**Protein content of untreated Pseudomonas aeruginosa LESB58 cells after 2 h in Mueller-Hinton broth (1 to 285 of 2850)**

LESB58 is a beta-lactam-resistant isolate of the Liverpool epidemic strain, a Pseudomonas aeruginosa lineage that spreads between people with cystic fibrosis. Here untreated cultures were grown in cation-adjusted Mueller-Hinton broth and harvested after 2 h as time-matched controls for antibiotic and peroxide challenges. Whole-cell protein extracts were measured by label-free proteomics.

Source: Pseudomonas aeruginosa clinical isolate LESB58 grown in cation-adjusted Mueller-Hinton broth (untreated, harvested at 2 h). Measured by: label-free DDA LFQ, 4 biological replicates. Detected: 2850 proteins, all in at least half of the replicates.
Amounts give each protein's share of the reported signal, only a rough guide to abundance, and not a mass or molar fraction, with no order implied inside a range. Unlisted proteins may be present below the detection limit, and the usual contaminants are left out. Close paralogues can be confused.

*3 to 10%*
gene	name
groEL	Chaperonin GroEL
oprF	Outer membrane porin F
tufA	Elongation factor Tu

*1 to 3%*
gene name	protein
fusA	Elongation factor G 1
hupB	DNA-binding protein HU-beta
PA4107	EF-hand domain-containing protein
rpoB	DNA-directed RNA polymerase subunit beta
rpoC	DNA-directed RNA polymerase subunit beta'

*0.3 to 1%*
symbol	protein name
accA	Acetyl-coenzyme A carboxylase carboxyl transferase subunit alpha
accB	Biotin carboxyl carrier protein of acetyl-CoA carboxylase
acnB	Aconitate hydratase B
acpP1	Acyl carrier protein 1
ahcY	Adenosylhomocysteinase
ahpC	Alkyl hydroperoxide reductase C
atpA	ATP synthase subunit alpha
atpD	ATP synthase subunit beta
davT	5-aminovalerate aminotransferase DavT
dnaK	Chaperone protein DnaK
etfA	Electron transfer flavoprotein subunit alpha
fabB	3-oxoacyl-[acyl-carrier-protein] synthase 1
fabD	Malonyl CoA-acyl carrier protein transacylase
fabG	3-oxoacyl-[acyl-carrier-protein] reductase FabG
fabV	Enoyl-[acyl-carrier-protein] reductase [NADH]
fabY	Beta-ketoacyl-[acyl-carrier-protein] synthase FabY
fliC	B-type flagellin
glcB	Malate synthase G
gltA	Citrate synthase
groES	Co-chaperonin GroES
htpG	Chaperone protein HtpG
icd	Isocitrate dehydrogenase [NADP]
idh	Isocitrate dehydrogenase [NADP]
infB	Translation initiation factor IF-2
lpdG	Dihydrolipoyl dehydrogenase
oprI	Major outer membrane lipoprotein
PA0456	Probable cold-shock protein
PA2634	Isocitrate lyase
PA3001	Glyceraldehyde-3-phosphate dehydrogenase
PA3529	Thioredoxin peroxidase
pnp	Polyribonucleotide nucleotidyltransferase
putA	Bifunctional protein PutA
rplA	Large ribosomal subunit protein uL1
rplB	Large ribosomal subunit protein uL2
rplC	Large ribosomal subunit protein uL3
rplE	Large ribosomal subunit protein uL5
rplF	Large ribosomal subunit protein uL6
rplL	Large ribosomal subunit protein bL12
rplM	Large ribosomal subunit protein uL13
rplO	Large ribosomal subunit protein uL15
rplQ	Large ribosomal subunit protein bL17
rplY	Large ribosomal subunit protein bL25
rpoA	DNA-directed RNA polymerase subunit alpha
rpsA	Small ribosomal subunit protein bS1
rpsB	Small ribosomal subunit protein uS2
rpsC	Small ribosomal subunit protein uS3
rpsD	Small ribosomal subunit protein uS4
rpsG	Small ribosomal subunit protein uS7
rpsK	Small ribosomal subunit protein uS11
rpsM	Small ribosomal subunit protein uS13
sodB	Superoxide dismutase [Fe]
sucA	2-oxoglutarate dehydrogenase E1 component
sucB	Dihydrolipoyllysine-residue succinyltransferase component of 2-oxoglutarate dehydrogenase complex
sucC	Succinate--CoA ligase [ADP-forming] subunit beta
sucD	Succinate--CoA ligase [ADP-forming] subunit alpha
tig	Trigger factor
tsf	Elongation factor Ts

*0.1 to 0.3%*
gene name	name
accC	Biotin carboxylase
accD	Acetyl-coenzyme A carboxylase carboxyl transferase subunit beta
aceE	Pyruvate dehydrogenase E1 component
acnA	Aconitate hydratase A
acsA1	Acetyl-coenzyme A synthetase 1
arcA	Arginine deiminase
arcB	Ornithine carbamoyltransferase, catabolic
aspA	Aspartate ammonia-lyase
aspC	Aspartate aminotransferase
aspS	Aspartate--tRNA(Asp/Asn) ligase
atpF	ATP synthase subunit b
atpG	ATP synthase gamma chain
atpH	ATP synthase subunit delta
azu	Azurin
bfrB	Bacterioferritin BfrB
bioA	Adenosylmethionine-8-amino-7-oxononanoate aminotransferase
carB	Carbamoyl phosphate synthase large chain
chiC	chitinase
clpB	Chaperone protein ClpB
cspA	Major cold shock protein CspA
davD	Glutarate-semialdehyde dehydrogenase
edd	Phosphogluconate dehydratase
efp	Elongation factor P
eno	Enolase
etfB	Electron transfer flavoprotein subunit beta
fabA	3-hydroxydecanoyl-[acyl-carrier-protein] dehydratase
fadB	Fatty acid oxidation complex subunit alpha
fba	Fructose-bisphosphate aldolase
ftsH	ATP-dependent zinc metalloprotease FtsH
gatB	Aspartyl/glutamyl-tRNA(Asn/Gln) amidotransferase subunit B
gdhB	NAD-specific glutamate dehydrogenase
glnA	Glutamine synthetase
grpE	Protein GrpE
guaA	GMP synthase [glutamine-hydrolyzing]
guaB	Inosine-5'-monophosphate dehydrogenase
hflK	Protein HflK
hpd	4-hydroxyphenylpyruvate dioxygenase
icmP	Insulin-cleaving metalloproteinase outer membrane protein
ileS	Isoleucine--tRNA ligase
ilvC	Ketol-acid reductoisomerase (NADP(+))
leuS	Leucine--tRNA ligase
lon	Lon protease
lptF	Lipotoxon F, LptF
lysS	Lysine--tRNA ligase
metK	S-adenosylmethionine synthase
mexB	Multidrug resistance protein MexB
mqo2	Probable malate:quinone oxidoreductase 2
mreB	Cell shape-determining protein MreB
mucD	Probable periplasmic serine endoprotease DegP-like
mvaT	MvaT
ndk	Nucleoside diphosphate kinase
nrdA	Ribonucleoside-diphosphate reductase
nusA	Transcription termination/antitermination protein NusA
nusG	Transcription termination/antitermination protein NusG
oprD	Porin D
oprM	Outer membrane protein OprM
PA0102	Carbonic anhydrase
PA0423	UPF0312 protein PA0423
PA0588	PrkA AAA domain-containing protein
PA0962	Probable dna-binding stress protein
PA1053	Glycine zipper 2TM domain-containing protein
PA1159	Probable cold-shock protein
PA1293	Strictosidine synthase conserved region domain-containing protein
PA3262	Peptidyl-prolyl cis-trans isomerase
PA3286	Beta-ketodecanoyl-[acyl-carrier-protein] synthase
PA3940	Probable DNA binding protein
PA4105	Uncharacterized protein
PA4106	UPF0276 protein PA4106
PA4333	Fumarate hydratase class I
PA4441	Z-ring associated protein G
PA5046	NADP-dependent malic enzyme
PA5178	Potassium binding protein Kbp
PA5312	Probable aldehyde dehydrogenase
PA5339	RidA family protein
PA5435	Probable transcarboxylase subunit
PA5528	Tim44-like domain-containing protein
pal	Peptidoglycan-associated lipoprotein
pckA	Phosphoenolpyruvate carboxykinase (ATP)
pepA	Cytosol aminopeptidase
phzS	5-methylphenazine-1-carboxylate 1-monooxygenase
ppa	Inorganic pyrophosphatase
ppsA	Phosphoenolpyruvate synthase
prpC	Citrate synthase
purA	Adenylosuccinate synthetase
purL	Phosphoribosylformylglycinamidine synthase
pyrG	CTP synthase
rhlE	ATP-dependent RNA helicase RhlE
rho	Transcription termination factor Rho
rne	Ribonuclease E
rplD	Large ribosomal subunit protein uL4
rplI	Large ribosomal subunit protein bL9
rplJ	Large ribosomal subunit protein uL10
rplK	Large ribosomal subunit protein uL11
rplN	Large ribosomal subunit protein uL14
rplP	Large ribosomal subunit protein uL16
rplR	Large ribosomal subunit protein uL18
rplS	Large ribosomal subunit protein bL19
rplT	Large ribosomal subunit protein bL20
rplU	Large ribosomal subunit protein bL21
rplV	Large ribosomal subunit protein uL22
rplX	Large ribosomal subunit protein uL24
rpmB	Large ribosomal subunit protein bL28
rpmC	Large ribosomal subunit protein uL29
rpmE	Large ribosomal subunit protein bL31
rpmF	Large ribosomal subunit protein bL32
rpoD	RNA polymerase sigma factor RpoD
rpsE	Small ribosomal subunit protein uS5
rpsF	Small ribosomal subunit protein bS6
rpsH	Small ribosomal subunit protein uS8
rpsI	Small ribosomal subunit protein uS9
rpsJ	Small ribosomal subunit protein uS10
rpsL	Small ribosomal subunit protein uS12
rpsN	Small ribosomal subunit protein uS14
rpsP	Small ribosomal subunit protein bS16
rpsQ	Small ribosomal subunit protein uS17
rpsS	Small ribosomal subunit protein uS19
rpsU	Small ribosomal subunit protein bS21
sdhA	Succinate dehydrogenase flavoprotein subunit
sdhB	Succinate dehydrogenase iron-sulfur subunit
secA	Protein translocase subunit SecA
secB	Protein-export protein SecB
tktA	Transketolase
tpx	Thiol peroxidase
zwf	Glucose-6-phosphate 1-dehydrogenase

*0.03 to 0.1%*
gene	name
aceF	Dihydrolipoyllysine-residue acetyltransferase component of pyruvate dehydrogenase complex
adk	Adenylate kinase
alaS	Alanine--tRNA ligase
ansB	Glutaminase-asparaginase
argG	Argininosuccinate synthase
argS	Arginine--tRNA ligase
aruC	Succinylornithine transaminase/acetylornithine aminotransferase
asd	Aspartate-semialdehyde dehydrogenase
atoB	Acetyl-CoA acetyltransferase
bioB	Biotin synthase
clpP1	ATP-dependent Clp protease proteolytic subunit 1
clpP2	ATP-dependent Clp protease proteolytic subunit 2
clpX	ATP-dependent Clp protease ATP-binding subunit ClpX
cysI	Sulfite reductase
dacC	serine-type D-Ala-D-Ala carboxypeptidase
dnaJ	Chaperone protein DnaJ
dnaN	Beta sliding clamp
ettA	Energy-dependent translational throttle protein EttA
fabF1	3-oxoacyl-[acyl-carrier-protein] synthase 2
fabZ	3-hydroxyacyl-[acyl-carrier-protein] dehydratase FabZ
fahA	fumarylacetoacetase
frr	Ribosome-recycling factor
gap	Glyceraldehyde-3-phosphate dehydrogenase
gatA	Glutamyl-tRNA(Gln) amidotransferase subunit A
gcdH	glutaryl-CoA dehydrogenase (ETF)
glnS	Glutamine--tRNA ligase
gltX	Glutamate--tRNA ligase
glyA3	Serine hydroxymethyltransferase 3
gyrA	DNA gyrase subunit A
gyrB	DNA gyrase subunit B
hemL	Glutamate-1-semialdehyde 2,1-aminomutase
hflC	Protein HflC
hmgA	Homogentisate 1,2-dioxygenase
hslU	ATP-dependent protease ATPase subunit HslU
infC	Translation initiation factor IF-3
katA	Catalase A
maeA	NAD-dependent malic enzyme
minD	Septum site-determining protein MinD
nmoA	Nitronate monooxygenase
nqrA	Na(+)-translocating NADH-quinone reductase subunit A
nrdB	Ribonucleoside-diphosphate reductase subunit beta
opr86	Outer membrane protein assembly factor BamA
oprG	Outer membrane protein OprG
PA0399	Cysteine synthase B
PA0400	Probable cystathionine gamma-lyase
PA1011	Outer membrane protein assembly factor BamC
PA1288	Probable outer membrane protein
PA2018	Efflux pump membrane transporter
PA2019	Resistance-Nodulation-Cell Division (RND) multidrug efflux membrane fusion protein
PA2760	Probable outer membrane protein
PA2953	Electron transfer flavoprotein-ubiquinone oxidoreductase
PA3040	DUF883 domain-containing protein
PA3270	N-acetyltransferase domain-containing protein
PA3309	UspA domain-containing protein
PA4061	Thioredoxin
PA4429	Probable cytochrome c1
PA4701	Aminoglycoside phosphotransferase domain-containing protein
pagL	Lipid A deacylase PagL
pcrH	Regulatory protein PcrH
pepN	Aminopeptidase N
pgk	Phosphoglycerate kinase
pheT	Phenylalanine--tRNA ligase beta subunit
phhC	Aromatic-amino-acid aminotransferase
phzB1	Phenazine biosynthesis protein PhzB1
ppiB	Peptidyl-prolyl cis-trans isomerase
ppiC2	Peptidyl-prolyl cis-trans isomerase C
ppiD	Periplasmic chaperone PpiD
pqsB	2-heptyl-4(1H)-quinolone synthase subunit PqsB
pqsC	2-heptyl-4(1H)-quinolone synthase subunit PqsC
prlC	oligopeptidase A
proS	Proline--tRNA ligase
prpB	2-methylisocitrate lyase
prs	Ribose-phosphate pyrophosphokinase
purB	Adenylosuccinate lyase
purC	Phosphoribosylaminoimidazole-succinocarboxamide synthase
pykA	Pyruvate kinase
recA	Protein RecA
rhlB	ATP-dependent RNA helicase RhlB
rnhA	Ribonuclease HI
rplW	Large ribosomal subunit protein uL23
rpmA	Large ribosomal subunit protein bL27
rpsO	Small ribosomal subunit protein uS15
rpsR	Small ribosomal subunit protein bS18
secD	Protein translocase subunit SecD
serA	D-3-phosphoglycerate dehydrogenase
speE2	Polyamine aminopropyltransferase 2
spuC	Putrescine--pyruvate aminotransferase
sthA	Soluble pyridine nucleotide transhydrogenase
thrC	Threonine synthase
thrS	Threonine--tRNA ligase
trxA	Thioredoxin
trxB1	Thioredoxin reductase
typA	Large ribosomal subunit assembly factor BipA
tyrS2	Tyrosine--tRNA ligase 2
valS	Valine--tRNA ligase
xenB	Xenobiotic reductase

The most abundant proteins are the familiar core of a growing bacterium: the GroEL/GroES chaperonin, elongation factors Tu and G, RNA polymerase subunits, ribosomal proteins and the major outer membrane porin OprF. Isocitrate lyase and malate synthase G, the two glyoxylate-shunt enzymes, also rank high, alongside TCA-cycle enzymes such as succinyl-CoA synthetase and citrate synthase.